== MG 26:4 ==

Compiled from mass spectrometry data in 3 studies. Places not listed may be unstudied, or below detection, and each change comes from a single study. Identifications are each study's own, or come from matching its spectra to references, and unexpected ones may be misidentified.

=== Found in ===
* HEK293 cells (Homo sapiens)	1 study
* hepatocytes (Homo sapiens)	1 study
* feces (Mus musculus)	1 study
* liver (Mus musculus)	1 study

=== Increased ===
* fatty acid-enriched medium vs untreated [cultured primary human hepatocytes]: 2.5× (n=4)